# ME1 Malic enzyme in Chlorocebus sabaeus

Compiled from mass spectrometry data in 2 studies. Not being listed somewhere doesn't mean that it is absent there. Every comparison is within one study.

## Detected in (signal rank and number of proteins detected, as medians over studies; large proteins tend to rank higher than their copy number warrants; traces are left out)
- COS-7 cells	rank 2000 of 7900 (1 study)
- Vero E6 cells (Chlorocebus sabaeus with Severe acute respiratory syndrome coronavirus 2)	rank 3400 of 6100 (1 study)
- Vero E6 cells	rank 4000 of 6100 (1 study)